Ras suppressor protein 1 (RSU1), Felis catus

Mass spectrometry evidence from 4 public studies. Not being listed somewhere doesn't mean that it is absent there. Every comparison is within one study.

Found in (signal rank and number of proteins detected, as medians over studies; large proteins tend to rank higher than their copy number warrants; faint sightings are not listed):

  renal cortex: #700 of 2600 (1 study)
  renal medulla: #770 of 2400 (1 study)
  blood serum: #700 of 1600 (1 study)
  connective tissue: #930 of 1800 (1 study)
  oocytes: #1400 of 3200 (1 study)
  skeletal muscle: #1300 of 2100 (1 study)